Gallus gallus RANGAP1 Ran GTPase activating protein 1 [A0A8V0YG17]

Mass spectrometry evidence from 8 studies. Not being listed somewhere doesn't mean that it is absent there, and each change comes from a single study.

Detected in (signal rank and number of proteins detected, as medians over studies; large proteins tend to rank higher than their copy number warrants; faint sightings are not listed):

DT40 cells | #430 of 5100 (2 studies, 340 to 520)
chondrogenic micromass culture | #850 of 5900 (1 study)
bursa of Fabricius (Gallus gallus with Reticuloendotheliosis virus) | #1200 of 5600 (1 study)
midbrain | #1700 of 5800 (1 study)
liver | #1900 of 5300 (1 study)
brain | #2400 of 6300 (1 study)

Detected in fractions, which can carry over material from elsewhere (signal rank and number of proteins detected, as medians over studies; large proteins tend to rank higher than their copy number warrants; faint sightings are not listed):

DT40 cells, chromatin | #640 of 4200 (1 study)

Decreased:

day 15 vs day 1 of chondrogenic culture — chondrogenic micromass cultures from chicken embryonic limb bud chondroprogenitor cells — 5.2× (n=3)
day 6 vs day 1 of chondrogenic culture — chondrogenic micromass cultures from chicken embryonic limb bud chondroprogenitor cells — 5.2× (n=3)

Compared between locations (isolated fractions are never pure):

migrasomes (collagen) vs cell body — Gallus gallus embryo cells — 1.7× lower (n=3)